**Metabolites in stool of newborn infants in Dhaka, Bangladesh (HILIC positive-mode LC-MS) (1 to 189 of 379)**

Stool was collected within the first days of life from infants in a community cohort followed from birth to two years in a peri-urban neighbourhood of Dhaka. Stool passed this early is largely meconium, which accumulates in the fetal gut before bacteria colonize it. Polar metabolites were extracted from water homogenates and measured by hydrophilic-interaction LC-MS in positive ion mode.

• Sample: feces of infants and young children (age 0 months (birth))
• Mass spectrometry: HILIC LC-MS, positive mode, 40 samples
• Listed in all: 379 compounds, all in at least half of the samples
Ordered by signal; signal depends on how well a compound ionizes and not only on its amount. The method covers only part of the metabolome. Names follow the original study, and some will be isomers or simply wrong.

• Valine
• Leucine
• Phenylalanine
• Urocanic acid
• Isoleucine
• Tryptophan
• SDMA
• Dimethylarginine
• Tyrosine
• Kynurenic acid
• LPC 16:0
• Ala-Ala
• Sphingosine
• N-Acetylgalactosamine
• Cer 18:1;O2/16:0
• Choline
• Inosine
• Phenylacetylglutamine
• Bilirubin
• Carnitine
• Neopterin
• DMGV
• PC 32:0
• Betaine
• Isoxanthopterin
• Ureidopropionic acid
• Cer 18:1;O2/24:1
• Creatine
• N-Acetylcadaverine
• Pantothenic acid
• Hypoxanthine
• 3-Dehydroxycarnitine
• Proline
• PC 34:1
• LPC 18:0
• 5'-Methylthioadenosine
• Aminoisobutyric acid
• Biliverdin
• CAR 6:0;DC
• Sphinganine
• Agmatine
• Uric acid
• LPC 18:3
• Xanthosine
• Cytosine
• Cer 18:2;O2/16:0
• Cer 18:1;O2/24:0
• Cer 18:1;O2/18:1
• Maltose
• PC 30:0
• Cer 18:1;O2/18:0
• Lysine
• Cer 18:1;O2/22:0
• 1-Methylguanine
• N-Acetylputrescine
• Palmitoylethanolamide
• Taurine
• Creatinine
• CAR DC5:0
• Cer 18:1;O2/14:0
• PC 34:3
• Phytosphingosine
• Pro-Pro
• Arginine
• Cadaverine
• CAR 12:0
• LPC 18:1
• Cer 18:1;O2/20:0
• CAR 16:0
• N1,N12-Diacetylspermine
• 7-Methylguanine
• GABA
• LPC 14:0
• Histidine
• CAR 14:1
• Nicotinic acid
• LPE 18:0
• Tyramine
• Hemin
• SPB 16:1;O2
• LPC O-16:0
• Lactose
• CAR 10:0
• CAR 2:0
• Oleoyl ethanolamide
• CAR 14:0
• SM 18:1;O2/16:0
• Histamine
• Sphingosine 20:1;O2
• N6,N6,N6-Trimethyllysine
• Cer 18:1;O2/17:0
• 1-Methylnicotinamide
• alpha-Tocopherylquinone
• SPB 20:0;O2
• Glutamic acid
• Ile-Pro
• LPE 16:0
• CAR DC3:0(2Me)
• Tetradecylamine
• CAR 9:0
• CAR 5:0
• Putrescine
• LPC 16:1
• CAR 4:0
• Alanine
• 2'-O-Methylguanosine
• C-Glycosyltryptophan
• N1-Acetylspermidine
• Valyl-proline
• Xanthine
• N-Acetylvaline
• Guanine
• N6-Acetyllysine
• Threonyl-Proline
• Glycocholic acid
• LPC 17:0
• CAR 18:1
• S-Methylcysteine S-oxide
• 4-Acetamidobutanoic acid
• Glycerophosphocholine
• Ala-Pro
• N-Acetylglutamic acid
• Protoporphyrin IX
• Methionine
• CAR 12:1
• Galactose
• LPC O-16:1
• SPB 22:1;O2
• Caffeine
• Thiamine
• LPC O-18:1
• Retinol
• N-Acetylhistamine
• Citrulline
• LPC 20:3
• CAR 10:1
• LPE O-18:1
• N-Acetylhistidine
• PC 36:2
• N-Acetylornithine
• Imidazolepropionic acid
• Cer 17:1;O2/20:0
• N-Acetylarginine
• Ala-Gly or Gly-Ala
• Ser-Pro
• N-Acetylleucine
• LPE 18:1
• CAR 18:0
• CAR 14:2
• CAR 8:0
• CAR 10:2
• N-Acetyltryptophan
• PC 31:0
• Linoleoyl ethanolamide
• Arginyl-proline
• Cer 18:0;O/24:1
• Ornithine
• LPC 18:2
• Dipeptide
• LPC O-18:0
• Lys-Pro
• Stercobilin
• PC O-32:1
• 3-Methylxanthine
• Proline betaine
• Acisoga
• CAR 6:0
• N1-Methyl-2-pyridone-5-carboxamide
• LPC 20:4
• Serine
• Aspartic acid
• Val-Ile
• Glu-Pro
• Trigonelline
• Ile-Ile
• Deoxyinosine
• Cer 18:1;O2/12:0
• Oleamide
• Pyridoxamine
• Guanosine
• CAR 4:0;O
• Triacetonamine
• 5-Hydroxylysine
• Glycyl-proline
• S-Adenosylmethionine
• CAR 16:0;O
• SM 18:1;O2/18:2
• Glycodeoxycholic acid
• CAR 3:0

Branched-chain and aromatic amino acids (valine, leucine, phenylalanine, isoleucine, tryptophan) lead the list, with urocanic acid and kynurenic acid also prominent. Diet- and drug-derived compounds such as caffeine, cotinine and metronidazole are detected at low rank, which in newborn stool most likely reflects transfer from the mother.